Title: Bacillus subtilis yfhD Uncharacterized protein YfhD

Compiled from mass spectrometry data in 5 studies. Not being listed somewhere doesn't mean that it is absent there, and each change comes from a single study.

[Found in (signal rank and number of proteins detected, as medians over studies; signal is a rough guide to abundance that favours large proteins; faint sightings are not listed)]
* spores and germinating cells [#200 of 1500 (1 study)]
* spores [#440 of 1500 (2 studies, 440 to 450)]

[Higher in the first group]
* 3% ethanol (60 min) vs untreated, in rsbRA/rsbS stop-codon strain — Bacillus subtilis PY79 cells with stop codons in rsbRA and rsbS and deletion of other stressosome components — quantified only in Stop ethanol (n=3)

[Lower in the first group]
* ymcA deletion vs wild type, before heat shock — Bacillus subtilis cultures grown in LB medium at 37 °C — quantified only in WT 0 min (n=3)